## septin3 Neuronal-specific septin-3 in Danio rerio [A2BGU8]

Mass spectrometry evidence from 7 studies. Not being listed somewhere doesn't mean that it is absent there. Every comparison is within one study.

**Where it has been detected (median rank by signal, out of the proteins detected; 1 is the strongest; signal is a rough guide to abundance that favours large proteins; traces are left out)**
retina [#99 of 1300 (1 study)]
brain [#78 of 800 (1 study)]
telencephalon [#260 of 700 (1 study)]
tectum and habenula [#370 of 720 (1 study)]
larva [#1700 of 6000 (1 study)]
eye [#1400 of 2700 (1 study)]
embryo [#2500 of 7700 (1 study)]
sperm [#2000 of 4700 (1 study)]